Zea mays LOC100284589 – 3-isopropylmalate dehydrogenase

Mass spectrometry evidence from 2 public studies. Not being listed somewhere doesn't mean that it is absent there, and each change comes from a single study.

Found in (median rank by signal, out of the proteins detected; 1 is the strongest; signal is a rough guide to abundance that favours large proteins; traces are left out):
• leaf  #1000 of 1700 (1 study)
• root  #1300 of 2200 (1 study)

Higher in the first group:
• leaves of drought-sensitive popcorn inbred line L61 (Zea mays var. everta); water stress vs well-watered: 1.6x (n=3)